# Adenosine 5'-monophosphoramidase HINT1 (HINT1), Equus caballus

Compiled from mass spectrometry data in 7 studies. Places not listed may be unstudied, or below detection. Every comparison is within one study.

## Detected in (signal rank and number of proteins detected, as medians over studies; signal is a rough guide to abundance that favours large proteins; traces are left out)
  right ventricle | rank 250 of 4600 (1 study)
  right atrium | rank 230 of 3900 (2 studies, 230 to 240)
  left ventricle | rank 230 of 3600 (2 studies, 230 to 240)
  left atrium | rank 250 of 3100 (3 studies, 160 to 260)
  endometrium | rank 680 of 2000 (1 study)
  superficial digital flexor tendon | rank 1100 of 4600 (1 study)
  common digital extensor tendon | rank 1200 of 3800 (1 study)
  deep digital flexor tendon | rank 1400 of 3900 (1 study)
  articular cartilage | rank 1300 of 3000 (1 study)
  myofibroblasts | rank 1900 of 3200 (1 study)